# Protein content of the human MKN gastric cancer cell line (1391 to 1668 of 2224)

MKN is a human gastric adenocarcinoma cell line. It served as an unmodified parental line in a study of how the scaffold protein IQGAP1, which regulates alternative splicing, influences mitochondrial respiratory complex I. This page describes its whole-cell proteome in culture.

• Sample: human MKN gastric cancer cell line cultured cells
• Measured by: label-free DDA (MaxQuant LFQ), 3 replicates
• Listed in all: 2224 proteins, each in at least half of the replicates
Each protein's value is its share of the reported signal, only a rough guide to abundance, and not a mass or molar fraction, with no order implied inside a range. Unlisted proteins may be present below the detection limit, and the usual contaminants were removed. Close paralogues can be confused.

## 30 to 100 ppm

| gene | accession |
| --- | --- |
| ABCC1 | P33527 |
| ABCD3 | P28288 |
| ABI1 | Q8IZP0 |
| ACP1 | P24666 |
| ACY1 | Q03154 |
| ADI1 | Q9BV57 |
| AGPS | O00116 |
| AHCYL2 | Q96HN2 |
| AHR | P35869 |
| ALDH16A1 | Q8IZ83 |
| ANKRD22 | Q5VYY1 |
| AP1M1 | Q9BXS5 |
| AP2M1 | Q96CW1 |
| AP3M1 | Q9Y2T2 |
| ARHGEF7 | Q14155 |
| ARL6IP5 | O75915 |
| ARL8B | Q9NVJ2 |
| ATL2 | Q8NHH9 |
| ATP1B3 | P54709 |
| ATP2B1 | P20020 |
| ATP5ME | P56385 |
| ATP6V1H | Q9UI12 |
| ATXN10 | Q9UBB4 |
| BAG6 | P46379 |
| BAX | Q07812 |
| BRI3BP | Q8WY22 |
| CARHSP1 | Q9Y2V2 |
| CASP6 | P55212 |
| CAV1 | Q03135 |
| CAVIN1 | Q6NZI2 |
| CD9 | P21926 |
| CDA | P32320 |
| CEBPZ | Q03701 |
| CELF1 | Q92879 |
| CGN | Q9P2M7 |
| CHTOP | Q9Y3Y2 |
| CIAPIN1 | Q6FI81 |
| CISD2 | Q8N5K1 |
| CLTA | P09496 |
| COASY | Q13057 |
| COLGALT1 | Q8NBJ5 |
| COPS3 | Q9UNS2 |
| CPD | O75976 |
| CRKL | P46109 |
| CSNK2A2 | P19784 |
| CSNK2B | P67870 |
| CSTF1 | Q05048 |
| CTBP1 | Q13363 |
| CTH | P32929 |
| CTNNBL1 | Q8WYA6 |
| CUL2 | Q13617 |
| CYP51A1 | Q16850 |
| CYRIB | Q9NUQ9 |
| CZIB | Q9NWV4 |
| DAP3 | P51398 |
| DARS2 | Q6PI48 |
| DBI | P07108 |
| DCPS | Q96C86 |
| DDI2 | Q5TDH0 |
| DDR1 | Q08345 |
| DDX27 | Q96GQ7 |
| DDX50 | Q9BQ39 |
| DDX52 | Q9Y2R4 |
| DERA | Q9Y315 |
| DFFA | O00273 |
| DHCR7 | Q9UBM7 |
| DHRS7 | Q9Y394 |
| DIABLO | Q9NR28 |
| DNAAF5 | Q86Y56 |
| DNAJC2 | Q99543 |
| DNPH1 | O43598 |
| DPM1 | O60762 |
| DYNC1LI1 | Q9Y6G9 |
| ECI2 | O75521 |
| ECPAS | Q5VYK3 |
| EDC3 | Q96F86 |
| EEA1 | Q15075 |
| EIF2B4 | Q9UI10 |
| EIF2B5 | Q13144 |
| EIF4A2 | Q14240 |
| EMG1 | Q92979 |
| ENSA | O43768 |
| EPHA2 | P29317 |
| EPHX1 | P07099 |
| ERMP1 | Q7Z2K6 |
| EXOSC10 | Q01780 |
| EXOSC5 | Q9NQT4 |
| EXOSC6 | Q5RKV6 |
| EXOSC8 | Q96B26 |
| F11R | Q9Y624 |
| FAHD1 | Q6P587 |
| FAM50A | Q14320 |
| FBLL1 | A6NHQ2 |
| FDXR | P22570 |
| FKBP8 | Q14318 |
| FLOT1 | O75955 |
| GALNT2 | Q10471 |
| GEMIN5 | Q8TEQ6 |
| GET3 | O43681 |
| GORASP2 | Q9H8Y8 |
| GPS1 | Q13098 |
| H3BN98 | H3BN98 |
| HDGFL2 | Q7Z4V5 |
| HNRNPH2 | P55795 |
| HNRNPLL | Q8WVV9 |
| HSPA14 | Q0VDF9 |
| IK | Q13123 |
| INPP4B | O15327 |
| IRF2BP2 | Q7Z5L9 |
| ISOC2 | Q96AB3 |
| ISYNA1 | Q9NPH2 |
| IVD | P26440 |
| KDM1A | O60341 |
| KDM3B | Q7LBC6 |
| KIF21A | Q7Z4S6 |
| KIFBP | Q96EK5 |
| KPNA1 | P52294 |
| KRR1 | Q13601 |
| LACTB2 | Q53H82 |
| LEMD2 | Q8NC56 |
| LGALS1 | P09382 |
| LGMN | Q99538 |
| LIN7C | Q9NUP9 |
| LLGL2 | Q6P1M3 |
| LLPH | Q9BRT6 |
| LRATD2 | Q96KN1 |
| LSM14B | Q9BX40 |
| LSM3 | P62310 |
| LSS | P48449 |
| MAOB | P27338 |
| MAP1B | P46821 |
| MAP2K2 | P36507 |
| MAVS | Q7Z434 |
| MCCC1 | Q96RQ3 |
| METAP2 | P50579 |
| MLKL | Q8NB16 |
| MOGS | Q13724 |
| MPI | P34949 |
| MRE11 | P49959 |
| MRPL10 | Q7Z7H8 |
| MRPL11 | Q9Y3B7 |
| MRPS22 | P82650 |
| MRPS27 | Q92552 |
| MRPS31 | Q92665 |
| MRPS7 | Q9Y2R9 |
| MSH2 | P43246 |
| MSH6 | P52701 |
| MTHFD1L | Q6UB35 |
| MTHFD2 | P13995 |
| MTX2 | O75431 |
| NARS2 | Q96I59 |
| NCAPG | Q9BPX3 |
| NCBP1 | Q09161 |
| NDUFA5 | Q16718 |
| NDUFAB1 | O14561 |
| NDUFS2 | O75306 |
| NDUFV1 | P49821 |
| NELFB | Q8WX92 |
| NIPSNAP1 | Q9BPW8 |
| NOC3L | Q8WTT2 |
| NOC4L | Q9BVI4 |
| NOL11 | Q9H8H0 |
| NT5C2 | P49902 |
| NTMT1 | Q9BV86 |
| NUDCD3 | Q8IVD9 |
| NUP133 | Q8WUM0 |
| NUP153 | P49790 |
| NUP214 | P35658 |
| NUP50 | Q9UKX7 |
| NXF1 | Q9UBU9 |
| OSBPL3 | Q9H4L5 |
| OSTC | Q9NRP0 |
| PARP4 | Q9UKK3 |
| PDCD10 | Q9BUL8 |
| PDCD11 | Q14690 |
| PGAM5 | Q96HS1 |
| PKN2 | Q16513 |
| PLCB3 | Q01970 |
| PLOD2 | O00469 |
| PLOD3 | O60568 |
| PMM2 | O15305 |
| PMPCB | O75439 |
| POFUT1 | Q9H488 |
| POLDIP2 | Q9Y2S7 |
| POLR2B | P30876 |
| POLR2H | P52434 |
| PPIE | Q9UNP9 |
| PPP1R14B/LIMK2 | Q96C90 |
| PPP1R8 | Q12972 |
| PPP2R5D | Q14738 |
| PPP6R3 | Q5H9R7 |
| PREP | P48147 |
| PRKAA1 | Q13131 |
| PRKACA/PRKACB | P17612 |
| PRKAR1A | P10644 |
| PRKCA/PRKCB | P17252 |
| PRPF3 | O43395 |
| PRPF31 | Q8WWY3 |
| PRPS1 | P60891 |
| PRRC2C | Q9Y520 |
| PSMD5 | Q16401 |
| PTPN1 | P18031 |
| PUS7 | Q96PZ0 |
| PWP2 | Q15269 |
| PYCR2 | Q96C36 |
| RAB18 | Q9NP72 |
| RAB32 | Q13637 |
| RAB3GAP1 | Q15042 |
| RALB | P11234 |
| RANBP3 | Q9H6Z4 |
| RAP2B | P61225 |
| RBM10 | P98175 |
| RFC2 | P35250 |
| RHOC | P08134 |
| RO60 | P10155 |
| RPA2 | P15927 |
| RPAP3 | Q9H6T3 |
| RPL35A | P18077 |
| RRP1 | P56182 |
| RRP9 | O43818 |
| RTN3 | O95197 |
| S100P | P25815 |
| SACM1L | Q9NTJ5 |
| SART1 | O43290 |
| SCAMP1 | O15126 |
| SCAMP3 | O14828 |
| SCFD1 | Q8WVM8 |
| SCO1 | O75880 |
| SCRIB | Q14160 |
| SCRN1 | Q12765 |
| SDHB | P21912 |
| SEC23IP | Q9Y6Y8 |
| SEC24B | O95487 |
| SH3GLB2 | Q9NR46 |
| SHMT1 | P34896 |
| SLC25A1 | P53007 |
| SLC7A5 | Q01650 |
| SMARCC2 | Q8TAQ2 |
| SMU1 | Q2TAY7 |
| SNAP23 | O00161 |
| SNX1 | Q13596 |
| SPCS3 | P61009 |
| SRC | P12931 |
| SREK1 | Q8WXA9 |
| SRP54 | P61011 |
| ST14 | Q9Y5Y6 |
| STMN1 | P16949 |
| STT3A | P46977 |
| SULT1A4/SULT1A3 | P0DMN0 |
| SYMPK | Q92797 |
| TBC1D15 | Q8TC07 |
| TBL2 | Q9Y4P3 |
| TCOF1 | Q13428 |
| THOC3 | Q96J01 |
| TIGAR | Q9NQ88 |
| TIPRL | O75663 |
| TM9SF4 | Q92544 |
| TMEM109 | Q9BVC6 |
| TMEM14C | Q9P0S9 |
| TMEM33 | P57088 |
| TNKS1BP1 | Q9C0C2 |
| TRIM2 | Q9C040 |
| TUBA4A | P68366 |
| TXNDC9 | O14530 |
| UBA5 | Q9GZZ9 |
| UBE2M | P61081 |
| UBXN4 | Q92575 |
| USO1 | O60763 |
| USP10 | Q14694 |
| UTP4 | Q969X6 |
| VBP1 | P61758 |
| VPS4A | Q9UN37 |
| VRK1 | Q99986 |
| WDR43 | Q15061 |
| WDR5 | P61964 |
| XPO7 | Q9UIA9 |
| ZPR1 | O75312 |
| ZW10 | O43264 |